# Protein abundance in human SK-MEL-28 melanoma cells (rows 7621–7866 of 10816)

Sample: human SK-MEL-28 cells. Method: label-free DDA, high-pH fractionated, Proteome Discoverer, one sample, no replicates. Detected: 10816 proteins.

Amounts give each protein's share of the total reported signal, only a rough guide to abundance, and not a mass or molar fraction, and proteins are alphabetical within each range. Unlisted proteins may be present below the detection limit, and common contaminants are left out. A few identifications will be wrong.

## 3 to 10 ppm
AKTIP (AKT-interacting protein)
APLF (Aprataxin and PNK-like factor)
ASNSD1 (Asparagine synthetase domain-containing protein 1)
C2orf76 (UPF0538 protein C2orf76)
CCDC85C (Coiled-coil domain-containing protein 85C)
CEP104 (Centrosomal protein of 104 kDa)
E4F1 (Transcription factor E4F1)
EEF1AKMT1 (EEF1A lysine methyltransferase 1)
ESRP1 (Epithelial splicing regulatory protein 1)
FUT11 (GDP-fucose protein O-fucosyltransferase 4)
GPC4 (Glypican-4)
HELB (DNA helicase B)
IL33 (Interleukin-33)
KALRN (Kalirin)
KIF5C (Kinesin heavy chain isoform 5C)
MYLK (Myosin light chain kinase, smooth muscle)
NDEL1 (Nuclear distribution protein nudE-like 1)
NEMP1 (Nuclear envelope integral membrane protein 1)
NFKBIA (NF-kappa-B inhibitor alpha)
PEX12 (Peroxisome assembly protein 12)
PLD2 (Phospholipase D2)
POC1A (POC1 centriolar protein homolog A)
PTPRB (Receptor-type tyrosine-protein phosphatase beta)
RC3H2 (Roquin-2)
RMI2 (RecQ-mediated genome instability protein 2)
SLC16A3 (Monocarboxylate transporter 4)
STS (Steryl-sulfatase)
SUPT3H (Transcription initiation protein SPT3 homolog)
TBC1D25 (TBC1 domain family member 25)
TINF2 (TERF1-interacting nuclear factor 2)
TLE5 (TLE family member 5)
TRIM13 (E3 ubiquitin-protein ligase TRIM13)
ZNF189 (Zinc finger protein 189)

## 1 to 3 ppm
ABCC3 (ATP-binding cassette sub-family C member 3)
ABHD5 (1-acylglycerol-3-phosphate O-acyltransferase ABHD5)
ABRACL (Costars family protein ABRACL)
ACYP2 (Acylphosphatase-2)
ADAMTS1 (A disintegrin and metalloproteinase with thrombospondin motifs 1)
ADAT1 (tRNA-specific adenosine deaminase 1)
ALKBH4 (Alpha-ketoglutarate-dependent dioxygenase alkB homolog 4)
ANAPC10 (Anaphase-promoting complex subunit 10)
ANKRD13B (Ankyrin repeat domain-containing protein 13B)
ANKRD49 (Ankyrin repeat domain-containing protein 49)
APH1A (Gamma-secretase subunit APH-1A)
ARHGAP24 (Rho GTPase-activating protein 24)
ARID3B (AT-rich interactive domain-containing protein 3B)
ARL13B (ADP-ribosylation factor-like protein 13B)
ARV1 (Protein ARV1)
ATN1 (Atrophin-1)
ATXN7 (Ataxin-7)
ATXN7L3B (Ataxin-7-like protein 3B)
AZGP1 (Zinc-alpha-2-glycoprotein)
BBS1 (BBSome complex member BBS1)
BCO2 (Carotenoid-cleaving dioxygenase, mitochondrial)
BLOC1S6 (Biogenesis of lysosome-related organelles complex 1 subunit 6)
BMPR1A (Bone morphogenetic protein receptor type-1A)
C2CD3 (C2 domain-containing protein 3)
C9orf85 (Uncharacterized protein C9orf85)
CAND2 (Cullin-associated NEDD8-dissociated protein 2)
CBFA2T2 (Protein CBFA2T2)
CCDC102A (Coiled-coil domain-containing protein 102A)
CCDC61 (Centrosomal protein CCDC61)
CCSER2 (Serine-rich coiled-coil domain-containing protein 2)
CD40 (Tumor necrosis factor receptor superfamily member 5)
CDCA7 (Cell division cycle-associated protein 7)
CENPA (Histone H3-like centromeric protein A)
CEP120 (Centrosomal protein of 120 kDa)
CEP20 (Centrosomal protein 20)
CEP295 (Centrosomal protein of 295 kDa)
CERCAM (Inactive glycosyltransferase 25 family member 3)
CHST9 (Carbohydrate sulfotransferase 9)
CLU (Clusterin)
COL5A2 (Collagen alpha-2(V) chain)
CYP2S1 (Cytochrome P450 2S1)
DCAF15 (DDB1- and CUL4-associated factor 15)
DCLRE1C (Protein artemis)
DIXDC1 (Dixin)
DNAAF9 (Dynein axonemal assembly factor 9)
DNAJC6 (Auxilin)
EDEM1 (ER degradation-enhancing alpha-mannosidase-like protein 1)
ENTPD5 (Nucleoside diphosphate phosphatase ENTPD5)
ERICH5 (Glutamate-rich protein 5)
ERRFI1 (ERBB receptor feedback inhibitor 1)
FAAP20 (Fanconi anemia core complex-associated protein 20)
FANCA (Fanconi anemia group A protein)
FASTK (Fas-activated serine/threonine kinase)
FBH1 (F-box DNA helicase 1)
FBXL4 (F-box/LRR-repeat protein 4)
FBXL6 (F-box/LRR-repeat protein 6)
FLT4 (Vascular endothelial growth factor receptor 3)
GATA4 (Transcription factor GATA-4)
GDA (Guanine deaminase)
GNB5 (Guanine nucleotide-binding protein subunit beta-5)
GON4L (GON-4-like protein)
GPR161 (G-protein coupled receptor 161)
GRIP1 (Glutamate receptor-interacting protein 1)
GSTT2B (Glutathione S-transferase theta-2B)
GTF2H5 (General transcription factor IIH subunit 5)
GUCD1 (Protein GUCD1)
HLA-DPB1 (HLA class II histocompatibility antigen, DP beta 1 chain)
HROB (Homologous recombination OB-fold protein)
ID3 (DNA-binding protein inhibitor ID-3)
IL17RA (Interleukin-17 receptor A)
ING3 (Inhibitor of growth protein 3)
IQCJ-SCHIP1 (IQCJ-SCHIP1 readthrough transcript protein)
IRS1 (Insulin receptor substrate 1)
ITPRIPL2 (Inositol 1,4,5-trisphosphate receptor-interacting protein-like 2)
JADE1 (Protein Jade-1)
JDP2 (Jun dimerization protein 2)
JUND (Transcription factor JunD)
KCTD12 (BTB/POZ domain-containing protein KCTD12)
KDM8 (Bifunctional peptidase and arginyl-hydroxylase JMJD5)
KLHL36 (Kelch-like protein 36)
LMBRD2 (G-protein coupled receptor-associated protein LMBRD2)
LOXL4 (Lysyl oxidase homolog 4)
LRR1 (Leucine-rich repeat protein 1)
LRRC14 (Leucine-rich repeat-containing protein 14)
LRRC75A (Leucine-rich repeat-containing protein 75A)
LSAMP (Limbic system-associated membrane protein)
LYRM2 (LYR motif-containing protein 2)
MAFG (Transcription factor MafG)
MAP3K3 (Mitogen-activated protein kinase kinase kinase 3)
MAPK9 (Mitogen-activated protein kinase 9)
MARCHF7 (E3 ubiquitin-protein ligase MARCHF7)
MCOLN2 (Mucolipin-2)
MED13L (Mediator of RNA polymerase II transcription subunit 13-like)
MED7 (Mediator of RNA polymerase II transcription subunit 7)
METTL6 (tRNA N(3)-cytidine methyltransferase METTL6)
MFSD6 (Major facilitator superfamily domain-containing protein 6)
MIGA2 (Mitoguardin 2)
MLLT10 (Protein AF-10)
MLLT3 (Protein AF-9)
MMP3 (Stromelysin-1)
MND1 (Meiotic nuclear division protein 1 homolog)
MSL3 (MSL complex subunit 3)
MYBL2 (Myb-related protein B)
NAT9 (Alpha/beta-tubulin-N-acetyltransferase 9)
NEK6 (Serine/threonine-protein kinase Nek6)
NID1 (Nidogen-1)
NRP1 (Neuropilin-1)
NUAK1 (NUAK family SNF1-like kinase 1)
OCIAD2 (OCIA domain-containing protein 2)
OSBP2 (Oxysterol-binding protein 2)
PACS2 (Phosphofurin acidic cluster sorting protein 2)
PAIP2 (Polyadenylate-binding protein-interacting protein 2)
PAK6 (Serine/threonine-protein kinase PAK 6)
PANX1 (Pannexin-1)
PBLD (Phenazine biosynthesis-like domain-containing protein)
PDGFRA (Platelet-derived growth factor receptor alpha)
PEX26 (Peroxisome assembly protein 26)
PGAP1 (GPI inositol-deacylase)
PGPEP1 (Pyroglutamyl-peptidase 1)
PIMREG (Protein PIMREG)
PITPNM1 (Membrane-associated phosphatidylinositol transfer protein 1)
PLPP1 (Phospholipid phosphatase 1)
PRKAR1B (cAMP-dependent protein kinase type I-beta regulatory subunit)
PRKG2 (cGMP-dependent protein kinase 2)
PRODH (Proline dehydrogenase 1, mitochondrial)
PROSER1 (Proline and serine-rich protein 1)
PROX1 (Prospero homeobox protein 1)
PSMC3IP (Homologous-pairing protein 2 homolog)
PTGS2 (Prostaglandin G/H synthase 2)
RAB3IP (Rab-3A-interacting protein)
RAD54L (DNA repair and recombination protein RAD54-like)
RAP2C (Ras-related protein Rap-2c)
RASSF2 (Ras association domain-containing protein 2)
RBM23 (Probable RNA-binding protein 23)
RCAN1 (Calcipressin-1)
RCOR3 (REST corepressor 3)
REEP6 (Receptor expression-enhancing protein 6)
RHBDF1 (Inactive rhomboid protein 1)
RIPK3 (Receptor-interacting serine/threonine-protein kinase 3)
RIPOR2 (Rho family-interacting cell polarization regulator 2)
RNF138 (E3 ubiquitin-protein ligase RNF138)
RNFT1 (E3 ubiquitin-protein ligase RNFT1)
RNPEPL1 (Aminopeptidase RNPEPL1)
RTKN2 (Rhotekin-2)
RUNX1 (Runt-related transcription factor 1)
RUSC1 (AP-4 complex accessory subunit RUSC1)
S100A2 (Protein S100-A2)
S100A4 (Protein S100-A4)
SAT2 (Thialysine N-epsilon-acetyltransferase)
SATB1 (DNA-binding protein SATB1)
SENP8 (Sentrin-specific protease 8)
SEPTIN5 (Septin-5)
SH2B2 (SH2B adapter protein 2)
SHANK2 (SH3 and multiple ankyrin repeat domains protein 2)
SHROOM4 (Protein Shroom4)
SLC11A2 (Natural resistance-associated macrophage protein 2)
SLC12A7 (Solute carrier family 12 member 7)
SLC25A51 (Mitochondrial nicotinamide adenine dinucleotide transporter SLC25A51)
SLC35B3 (Adenosine 3'-phospho 5'-phosphosulfate transporter 2)
SLC5A3 (Sodium/myo-inositol cotransporter)
SLC6A17 (Sodium-dependent neutral amino acid transporter SLC6A17)
SMIM1 (Small integral membrane protein 1)
SNAPC2 (snRNA-activating protein complex subunit 2)
SNX24 (Sorting nexin-24)
SUV39H1 (Histone-lysine N-methyltransferase SUV39H1)
SZRD1 (SUZ RNA-binding domain-containing)
TAF12 (Transcription initiation factor TFIID subunit 12)
TAF1B (TATA box-binding protein-associated factor RNA polymerase I subunit B)
TASP1 (Threonine aspartase 1)
TATDN2 (3'-5' RNA nuclease TATDN2)
TBC1D14 (TBC1 domain family member 14)
TBC1D9 (TBC1 domain family member 9)
TCEAL1 (Transcription elongation factor A protein-like 1)
TCEANC2 (Transcription elongation factor A N-terminal and central domain-containing protein 2)
TDP1 (Tyrosyl-DNA phosphodiesterase 1)
TGIF1 (Homeobox protein TGIF1)
TICAM1 (TIR domain-containing adapter molecule 1)
TMEM161A (Transmembrane protein 161A)
TNKS (Poly [ADP-ribose] polymerase tankyrase-1)
TPGS1 (Tubulin polyglutamylase complex subunit 1)
TRMO (tRNA (adenine(37)-N6)-methyltransferase)
TSPAN13 (Tetraspanin-13)
TULP4 (Tubby-related protein 4)
TXNRD3 (Thioredoxin reductase 3)
UGT8 (2-hydroxyacylsphingosine 1-beta-galactosyltransferase)
UPF3A (Regulator of nonsense transcripts 3A)
USP37 (Ubiquitin carboxyl-terminal hydrolase 37)
USP42 (Ubiquitin carboxyl-terminal hydrolase 42)
USP6NL (USP6 N-terminal-like protein)
VCPKMT (Protein N-lysine methyltransferase METTL21D)
VMP1 (Vacuole membrane protein 1)
VPS37C (Vacuolar protein sorting-associated protein 37C)
WNK2 (Serine/threonine-protein kinase WNK2)
WWOX (WW domain-containing oxidoreductase)
XYLT2 (Xylosyltransferase 2)
ZBTB3 (Zinc finger and BTB domain-containing protein 3)
ZBTB7B (Zinc finger and BTB domain-containing protein 7B)
ZCRB1 (Zinc finger CCHC-type and RNA-binding motif-containing protein 1)
ZDHHC3 (Palmitoyltransferase ZDHHC3)
ZNF121 (Zinc finger protein 121)
ZNF142 (Zinc finger protein 142)
ZNF184 (Zinc finger protein 184)
ZNF212 (Zinc finger protein 212)
ZNF280D (Zinc finger protein 280D)
ZNF324 (Zinc finger protein 324A)
ZNF331 (Zinc finger protein 331)
ZNF362 (Zinc finger protein 362)
ZNF436 (Zinc finger protein 436)
ZNF544 (Zinc finger protein 544)
ZNF688 (Zinc finger protein 688)
ZNF703 (Zinc finger protein 703)
ZNF740 (Zinc finger protein 740)
ZNF865 (Zinc finger protein 865)